PF3D7_1354300 – Putative rRNA methyltransferase, Plasmodium falciparum

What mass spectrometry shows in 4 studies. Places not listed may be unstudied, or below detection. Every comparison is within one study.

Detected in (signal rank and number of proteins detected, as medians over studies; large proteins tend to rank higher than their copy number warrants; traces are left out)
* asexual blood stage (Plasmodium falciparum with Homo sapiens)  #1500 of 5900 (1 study)
* cultured cells  #1500 of 3800 (2 studies, 770 to 2100)
* gametocytes  #1800 of 4300 (1 study)
* cultured cells (Plasmodium falciparum with Homo sapiens)  #1600 of 2500 (1 study)

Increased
* GID2 knockout vs wild type [Plasmodium falciparum parasites in cultured human red blood cells, whole cell lysate]: 1.5-fold (n=5)